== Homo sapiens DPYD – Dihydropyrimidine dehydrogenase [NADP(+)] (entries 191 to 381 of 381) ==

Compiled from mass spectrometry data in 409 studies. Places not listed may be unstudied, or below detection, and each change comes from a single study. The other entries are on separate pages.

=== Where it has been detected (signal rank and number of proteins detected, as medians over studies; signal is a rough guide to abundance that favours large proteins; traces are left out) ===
• HL-60 cells: #3100 of 5700 (1 study)
• adrenal gland: #3400 of 6900 (2 studies, 3000 to 3800)
• thyroid gland: #2600 of 4000 (1 study)
• tonsil: #2900 of 5000 (1 study)
• OCI-AML5 cells: #3200 of 5900 (1 study)
• mammary epithelial and breast cancer cell lines: #2700 of 4300 (1 study)
• monocyte-derived macrophages: #3200 of 5800 (4 studies, 2600 to 4600)
• A375 cells: #3300 of 6200 (7 studies, 2800 to 4200)
• femoral artery: #2500 of 3600 (1 study)
• LP-1 cells: #3800 of 8100 (1 study)
• A-498 cells: #3700 of 7400 (1 study)
• osteosarcoma cells: #3700 of 7100 (1 study)
• kidney tubules: #3100 of 5000 (1 study)
• HFFF-TERT fibroblasts: #3300 of 5700 (1 study)
• CD34+ bone marrow cells: #2800 of 4100 (1 study)
• vertebra bone marrow: #3200 of 5400 (1 study)
• kidney: #3300 of 5400 (2 studies, 3100 to 3500)
• HFFF-TERT fibroblasts (Homo sapiens with Vaccinia virus): #3400 of 5800 (1 study)
• NCI-H1568 cells: #3800 of 7200 (1 study)
• HFFF2 cells: #3700 of 6700 (1 study)
• ML-2 cells: #3400 of 5800 (1 study)
• Merkel cell carcinoma xenograft tumor (Homo sapiens with Mus musculus): #4700 of 11000 (1 study)
• skeletal muscle: #3300 of 5100 (1 study)
• left atrium: #3300 of 5300 (1 study)
• urinary bladder: #3100 of 4600 (1 study)
• mesangial cells: #3800 of 6800 (1 study)
• U251 cells: #3800 of 6600 (2 studies, 3100 to 4500)
• myocardium: #3700 of 6000 (1 study)
• BJ-5ta cells: #3800 of 6400 (1 study)
• iPSC-derived astrocytes: #4000 of 6900 (3 studies, 3400 to 4100)
• left ventricle: #4000 of 6700 (2 studies, 3900 to 4100)
• medulloblastoma tumor: #4400 of 8300 (1 study)
• MOLM-13 cells: #4300 of 7600 (2 studies, 3500 to 5100)
• SUM159PT cells: #3800 of 6000 (4 studies, 3200 to 4500)
• gingival fibroblasts (Homo sapiens with Human alphaherpesvirus 1): #3600 of 5200 (1 study)
• HT-1080 cells: #4600 of 8500 (2 studies, 3500 to 5600)
• cancer cell lines: #4200 of 7300 (1 study)
• U-937 cells: #3900 of 6100 (2 studies, 3800 to 4000)
• umbilical vein endothelial cells: #4100 of 6500 (1 study)
• U1 cells (Homo sapiens with Human immunodeficiency virus 1): #4100 of 6400 (1 study)
• 1BR3-hTERT cells: #4400 of 7400 (1 study)
• A375R cells: #3900 of 5600 (1 study)
• LX-2 cells: #4400 of 7300 (2 studies)
• OCI-AML2 cells: #4000 of 6100 (1 study)
• EA.hy926 cells: #4600 of 7900 (2 studies, 3400 to 5800)
• HEK293 cells: #5000 of 9200 (3 studies, 2100 to 6100)
• BE(2)-C cells: #4500 of 7400 (1 study)
• medulloblastoma: #4600 of 7700 (2 studies, 4400 to 4800)
• SIG-M5 cells: #4000 of 5800 (1 study)
• Huh7 cells (Homo sapiens with SARS coronavirus): #4200 of 6500 (1 study)
• DAOY cells: #4400 of 7000 (1 study)
• HFFF2 cells (Homo sapiens with Human betaherpesvirus 5): #4500 of 6800 (1 study)
• Ewing sarcoma cells: #4700 of 7300 (1 study)
• iPSC-derived macrophages: #4600 of 7200 (2 studies, 3100 to 6100)
• U2OS cells: #5300 of 9300 (2 studies, 5300 to 5400)
• liver sinusoidal endothelial cells: #4600 of 6800 (1 study)
• colon goblet cells: #4600 of 6800 (1 study)
• renal proximal tubular epithelial cells (Homo sapiens with BK polyomavirus): #4900 of 7500 (1 study)
• aortic endothelial cells: #5300 of 8600 (1 study)
• brain endothelial cells: #5300 of 8500 (1 study)
• valve interstitial cells: #5000 of 7600 (1 study)
• Ramos cells: #4800 of 6800 (1 study)
• HepG2 cells: #5500 of 8900 (2 studies, 4500 to 6500)
• HMC3 cells: #5300 of 8200 (1 study)
• renal proximal tubular epithelial cells: #5100 of 7500 (1 study)
• SH-SY5Y cells: #5600 of 9000 (4 studies, 3700 to 6500)
• Huh7 cells: #5500 of 8700 (2 studies, 3800 to 7300)
• A549 cells: #5900 of 9400 (2 studies, 5200 to 6500)
• HCT116 cells: #6100 of 9900 (2 studies, 5400 to 6700)
• MDA-MB-468 cells: #6300 of 11000 (1 study)
• lymphoma cell lines: #6000 of 9100 (1 study)

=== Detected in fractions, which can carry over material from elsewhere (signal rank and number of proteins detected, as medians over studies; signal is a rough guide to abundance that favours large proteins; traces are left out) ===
• 3D bone model, culture medium: #320 of 2300 (1 study)
• blood serum, depleted of abundant proteins: #280 of 1200 (1 study)
• fibroblasts, cytosol (Homo sapiens with Murine respirovirus): #830 of 5900 (1 study)
• fibroblasts, cytosol: #850 of 6100 (1 study)
• engineered vascular tissue, soluble extract: #1800 of 8100 (1 study)

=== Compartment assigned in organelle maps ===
• cytosol: U2OS cells, SGBS adipocytes, SGBS preadipocytes, THP-1 cells

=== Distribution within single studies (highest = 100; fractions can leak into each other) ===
• pleura cancer cell lines 100, thyroid cancer cells 69, kidney cancer cell lines 52, central nervous system cancer cell lines 49, down to soft tissue cancer cell lines 14
• HCC1937 cells 100, HCC70 cells 86, MCF7 cells 72, BT-549 cells 55, down to LCC2 cells 21
• CAL-51 cells 100, HCC1143 cells 76, MDA-MB-157 cells 72, HCC38 cells 46, down to T47D cells 25
• MDA-MB-231 cells 100, MDA-MB-468 cells 48, HCC1937 cells 46, BT-549 cells 42, down to SUM185PE cells 28
• Kupffer cells 100, hepatocytes 50, liver sinusoidal endothelial cells 8
• KG-1a cells 100, OCI-AML3 cells 90, MV4-11 cells 62, HL-60 cells 42, down to UT-7 cells 5
• DND-41 cells 100, BE-13 cells 98, CCRF-HSB-2 cells 94, RPMI-8402 cells 82, down to NALM-6 cells 13
• adipocytes 100, stromal vascular fraction 17, white adipose tissue 10
• SNU-387 cells 100, Huh7 cells 4, HLE cells 4, Hep3B cells 2, down to HuH-6 cells 1
• MIA PaCa-2 cells 100, Panc 10.05 cells 52, HPAC cells 5, SW1990 cells 4
• SNU-387 cells 100, Huh7 cells 4, HLE cells 4, Hep3B cells 2, down to PH5CM-LTb1 cells 1

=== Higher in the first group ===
• human 1BR3-hTERT immortalized fibroblasts | 6 Gy irradiation (48 h) vs untreated, in PBRM1 knockout cells | 1.4-fold (n=2)
• human ASC/TERT1 adipose-derived mesenchymal stem cells carrying an empty vector | osteogenic induction for 14 days vs growth medium (day 0), mock control cells | 6-fold (n=3)
• human ASC/TERT1 adipose-derived mesenchymal stem cells carrying a control shRNA vector | osteogenic induction for 14 days vs growth medium (day 0), control shRNA cells | 6-fold (n=3)
• cultured human bone marrow mesenchymal stem cells | anoxia vs 20% oxygen | 3.3-fold (n=3)
• cultured human bone marrow mesenchymal stem cells | ischemia vs 20% oxygen | 3.1-fold (n=3)
• cultured human brain endothelial cells | interferon gamma vs untreated | 3.7-fold (n=3)
• cultured human cardiac endothelial cells | interferon gamma vs untreated | 4.6-fold (n=3)
• colon mucosa from surgical resections of humans | inflamed Crohn's disease vs non-IBD control | 3.7-fold (n=8)
• cultured human cells | FBL knockdown vs scrambled control, 96 h | 1.3-fold (n=3)
• adipocytes differentiated in culture from stromal vascular fraction cells of human subcutaneous adipose tissue | rosiglitazone vs solvent control | 2.4-fold (n=7)
• embryoid bodies differentiated from human H9 embryonic stem cells vs human H9 embryonic stem cells | embryoid body differentiation vs undifferentiated stem cells | 2-fold (n=3)
• embryoid bodies differentiated from human HS980 embryonic stem cells vs human HS980 embryonic stem cells | embryoid body differentiation vs undifferentiated stem cells | 1.5-fold (n=3)
• esophageal biopsies from people | active eosinophilic esophagitis vs controls without active disease | 5.2-fold (n=15)
• cultured human umbilical vein endothelial cells | interferon gamma vs untreated | 6.6-fold (n=3)
• NP-40-soluble fraction of human IMR90 lung fibroblasts | replicative senescent vs proliferative | 1.7-fold (n=4)
• NP-40-soluble fraction of human IMR90 lung fibroblasts | replicative senescent vs proliferative, both ATP-supplemented | 2.7-fold (n=4)
• total lysate of human IMR90 lung fibroblasts | replicative senescent vs proliferative | 2.3-fold (n=4)
• human hiPSC-derived Ngn2-induced neurons vs human hiPSCs | Ngn2-induced neurons (18 days) vs hiPSCs | 21-fold (n=2)
• H9 human embryonic stem cells differentiating into induced neurons by NGN2 induction | day 1 vs day 0 of neuronal differentiation | 1.5-fold (n=2)
• H9 human embryonic stem cells differentiating into induced neurons by NGN2 induction | day 2 vs day 0 of neuronal differentiation | 1.9-fold (n=2)
• H9 human embryonic stem cells differentiating into induced neurons by NGN2 induction | day 4 vs day 0 of neuronal differentiation | 2.3-fold (n=2)
• H9 human embryonic stem cells differentiating into induced neurons by NGN2 induction | day 6 vs day 0 of neuronal differentiation | 2.4-fold (n=2); this study has 4 more such comparisons
• human K029A melanoma cells | chronic BRAF-inhibitor resistant vs parental, both DMSO-treated | 9.8-fold (n=3)
• cultured human liver endothelial cells | interferon gamma vs untreated | 6.1-fold (n=3)
• human MCF7 breast cancer cells | long-term estrogen-deprived (LTED) cells in their own estrogen-free medium vs parental cells in normal medium | 14-fold (n=3)
• human MDA-MB-231 triple-negative breast cancer cells | cisplatin-resistant vs cisplatin-sensitive | 2.5-fold (n=3)
• extracellular vesicles secreted by human MOLM-14 acute myeloid leukemia cells | 100 nM crenolanib vs DMSO control | 1.3-fold (n=3)
• extracellular vesicles secreted by human MOLM-14 acute myeloid leukemia cells | 10 nM crenolanib plus 50 nM HPI-1 vs DMSO control | 1.4-fold (n=3)
• monocyte-derived myeloid cells from healthy human blood donors | CAF-induced MDSC vs immature dendritic cells | 2.9-fold (n=3)
• human NCI-H1944 lung adenocarcinoma cells | IFN-γ (24 h) vs no IFN-γ, both with negative control siRNA | 1.7-fold (n=3)
• human NCI-H1944 lung adenocarcinoma cells | IFN-γ (48 h) vs no IFN-γ, both with negative control siRNA | 2.1-fold (n=3)
• human NCI-H1944 lung adenocarcinoma cells | IFN-γ (24 h) vs no IFN-γ, both with PTP4A1 siRNA | 2.2-fold (n=3)
• human NCI-H1944 lung adenocarcinoma cells | IFN-γ (48 h) vs no IFN-γ, both with PTP4A1 siRNA | 2.1-fold (n=3)
• formalin-fixed paraffin-embedded pancreas tissue from people | pancreatic ductal adenocarcinoma vs normal | 3.1-fold (n=9)
• human SK-HEP-1 hepatocellular carcinoma cells | 3D culture vs 2D culture | 2.7-fold (n=4)
• PMA-differentiated human THP-1 macrophages | M2-like polarization (IL-4 + IL-13) vs M0 macrophages | 1.5-fold (n=3)

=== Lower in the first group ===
• human A375 melanoma cells | BRAF inhibitor-resistant vs sensitive A375 cells | 2-fold (n=3)
• human A375 melanoma cells | riboflavin-deficient vs 1 µM riboflavin medium, 96 h | 5-fold (n=5)
• human A375 melanoma cells | riboflavin-deficient vs 1 µM riboflavin medium, 144 h | 7.2-fold (n=5)
• BRAF-inhibitor-resistant human A375R melanoma cells selected with PLX4032 vs human A375 melanoma cells | BRAF-inhibitor-resistant A375R vs parental A375, both DMSO-treated | 1.5-fold (n=4)
• adrenal gland tissue from children | adrenocortical tumour vs normal adrenal tissue | 2.1-fold (n=32)
• differentiated polarized monolayers of human ARPE-19 cells | LPS (24 h) vs untreated | 1.4-fold (n=3)
• primary B cells isolated from human peripheral blood and cultured | EBV infection (2 days) vs uninfected | 1.7-fold (n=3)
• primary B cells isolated from human peripheral blood and cultured | EBV infection (4 days) vs uninfected | 2.3-fold (n=3)
• primary B cells isolated from human peripheral blood and cultured | EBV infection (7 days) vs uninfected | 1.5-fold (n=3)
• colon tissue from colorectal cancer patients | colorectal cancer tumor vs adjacent normal tissue | 1.8-fold (n=45)
• cultured human cells (FamC set) | Torin plus ATR inhibitor vs Torin alone | 1.4-fold (n=4)
• human gingival fibroblasts cultured in vitro | HSV-1 infection 72 h vs 0 h | 1.6-fold (n=3)
• human HFF-1 foreskin fibroblasts | HCMV infection (72 h) vs mock, in wild-type cells | 1.9-fold (n=4)
• human HFFF-TERT telomerase-immortalised foreskin fibroblasts | MVA infection (12 h) vs mock-infected | 1.4-fold (n=2)
• human HT-1080 fibrosarcoma cells | RSL3 vs vehicle (DMSO) | 1.7-fold (n=3)
• human Huh7 hepatoma cells | SARS-CoV infection (24 h) vs mock | 1.3-fold (n=3)
• NP-40-insoluble fraction of human IMR90 lung fibroblasts | replicative senescent vs proliferative | 3-fold (n=4)
• proliferative early-passage human IMR90 lung fibroblasts | Inflachromene (5 days) vs untreated | 2-fold (n=3)
• proliferative early-passage human IMR90 lung fibroblasts | DMAG-17 (3 days) vs untreated | 2.5-fold (n=3)
• proliferative early-passage human IMR90 lung fibroblasts | serum starvation (0.01% FBS, 1 day) vs complete medium | 1.8-fold (n=3)
• human induced pluripotent stem cells 201B7 vs human dermal fibroblasts HDF1388 in culture | iPSC 201B7 vs parental dermal fibroblasts | quantified only in Fibroblasts (n=3)
• immortalized human KM155C25 skeletal muscle satellite cells | differentiation day 1 (24 h) vs proliferating myoblasts (day -1) | 1.4-fold (n=3)
• immortalized human KM155C25 skeletal muscle satellite cells | differentiation day 2 (48 h) vs proliferating myoblasts (day -1) | 1.7-fold (n=3)
• immortalized human KM155C25 skeletal muscle satellite cells | differentiation day 3 (72 h) vs proliferating myoblasts (day -1) | 2.1-fold (n=3)
• immortalized human KM155C25 skeletal muscle satellite cells | differentiation day 4 (96 h) vs proliferating myoblasts (day -1) | 2.2-fold (n=3)
• liver tissue from patients with hepatocellular carcinoma | hepatocellular carcinoma tumor vs adjacent non-tumor tissue | 2.2-fold (n=124)
• formalin-fixed paraffin-embedded liver tissue from patients with hepatocellular carcinoma | lymphocyte-rich hepatocellular carcinoma vs adjacent normal tissue | 1.9-fold (n=13)
• immune cell-depleted cell pellets (tumor, hepatocyte and stromal cells) from liver tissue of patients with hepatocellular carcinoma | hepatocellular carcinoma tumor vs adjacent non-tumorous liver | 5-fold (n=29)
• RIPA-soluble protein fraction of human liver tissue | severe alcohol-related hepatitis vs healthy liver | 1.7-fold (n=11)
• RIPA-soluble protein fraction of human liver tissue | alcohol-related cirrhosis vs healthy liver | 1.5-fold (n=11)
• early-stage non-small cell lung cancer tumours | large cell neuroendocrine carcinoma vs adenocarcinoma | 1.5-fold (n=10)
• monocyte-derived myeloid cells from healthy human blood donors vs monocytes from healthy human blood donors | M1 macrophages vs monocytes | 4.3-fold (n=3)
• monocyte-derived myeloid cells from healthy human blood donors vs monocytes from healthy human blood donors | M2 macrophages vs monocytes | 4-fold (n=3)
• human macrophages cultured on type I collagen | M2a vs M1 polarization, both in 3D collagen gel | 6.1-fold (n=2)
• cytosolic fraction of human MB135 myoblasts with inducible PABPN1 Ala16 | doxycycline-induced expanded PABPN1 (Ala16) vs vehicle | 2-fold (n=3)
• human MDA-MB-231 triple-negative breast cancer cells | TR-57 (150 nM, 48 h) vs DMSO vehicle | 1.6-fold (n=11)
• human MM1.S multiple myeloma cells | dexamethasone plus spironolactone 10 µM vs solvent control | 1.6-fold (n=4)
• human PANC-1 pancreatic cancer cells | RMC-7977 (168 h) vs DMSO | 1.7-fold (n=3)
• human PaTu-8902 pancreatic cancer cells | 5 uM brequinar (24 h) vs DMSO | 1.7-fold (n=3)
• human PaTu-8902 pancreatic cancer cells | 500 nM brequinar (7 days) vs DMSO | 2.6-fold (n=3)
• human PaTu-8902 pancreatic cancer cells | 5 uM brequinar (7 days) vs DMSO | 3.1-fold (n=3)
• human PC-3 prostate cancer cells | β-boswellic acid (50 µM, 48 h) vs untreated | 1.7-fold (n=3)
• human PSN1 pancreatic cancer cells | JNJ-64619178 plus indisulam (96 h) vs DMSO | 2.2-fold (n=8)
• human ReNcell neural stem cells differentiated into neurons | day 8 vs day 0 of neuronal induction, 3D culture | 2.2-fold (n=2)
• human ReNcell neural stem cells differentiated into neurons | day 18 vs day 0 of neuronal induction, 3D culture | 2.5-fold (n=2)
• human induced pluripotent stem cell-derived retinal pigment epithelium monolayers | 48 h after enzymatic dissociation vs undissociated monolayer | 1.8-fold (n=3)
• human RWPE-1 benign prostate epithelial cells | KSFM vs MEM culture medium in RWPE-1 cells | 1.9-fold (n=3)
• human SKOV3-IP1 ovarian cancer cells | 500 nM decitabine vs untreated | 4.1-fold (n=3)
• human SUM159 breast cancer cells | MZ1-resistant vs parental | 1.5-fold (n=4)
• in vitro stimulated primary human T cells | chronic vs acute stimulation at day 6 | 4.6-fold (n=3)
• in vitro stimulated primary human T cells | chronic vs acute stimulation at day 8 | 3.7-fold (n=3)
• undifferentiated human THP-1 monocytic cells | 20 nm ammonium gold nanoparticles (15 µg/mL, 24 h) vs untreated | 3.2-fold (n=3)
• human U251 glioblastoma cells under continuous temozolomide treatment | temozolomide for 21 days vs untreated | 1.9-fold (n=5)

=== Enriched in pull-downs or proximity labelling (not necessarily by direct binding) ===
• anti-FLAG pull-downs from human BT-16 atypical teratoid rhabdoid tumor cells | 3xFLAG-AMBRA1 pull-down vs 3xFLAG alone, both with pevonedistat | 2.8-fold (n=5)
• human cerebrospinal fluid peptides in the flow-through of mixed-mode anion exchange glycopeptide enrichment | nanoparticle set A enrichment vs no nanoparticles | quantified only in Nanoparticle A (n=2)
• anti-FLAG pull-downs from human CHLA-266 atypical teratoid rhabdoid tumor cells | 3xFLAG-AMBRA1 pull-down vs 3xFLAG alone, both with pevonedistat | 2.4-fold (n=5)

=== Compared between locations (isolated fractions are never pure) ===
• Homo sapiens | primary adipocytes vs stromal vascular fraction | 3.6-fold higher (n=7)
• archival FFPE triple-negative breast cancer tissue, laser-microdissected cellular neighborhoods | immune-enriched vs tumor-enriched cellular neighborhood | 3.8-fold higher (n=4)
• Homo sapiens CD4+ T cells | nucleus vs cytosol, resting cells | 4-fold lower (n=3)
• Homo sapiens CD4+ T cells | membrane/organelle fraction vs cytosol, resting cells | 3.8-fold lower (n=3)
• laser-microdissected epithelial cells from human fallopian tube lesions and high-grade serous carcinoma | FOXJ1-positive vs FOXJ1-negative epithelium | 1.5-fold lower (n=25)
• Homo sapiens | liver sinusoidal endothelial cells vs hepatocytes | 6.3-fold lower (n=3)
• Homo sapiens | monocytes vs CD8+ T cells | 4.3-fold higher (n=4)
• Homo sapiens | islets vs exocrine tissue, non-pregnant | 2.4-fold lower (n=6)
• Homo sapiens | stroma vs tumor epithelium | 1.5-fold higher (n=15)
• Homo sapiens | fibroblast-like synoviocytes vs mesenchymal stromal cells | 8.4-fold higher (n=5)

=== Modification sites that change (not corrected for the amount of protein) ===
• K315 acetylation (Q12882): human JJN3 multiple myeloma cells | KANSL2 knockout vs wild type | 1.4-fold lower (n=4)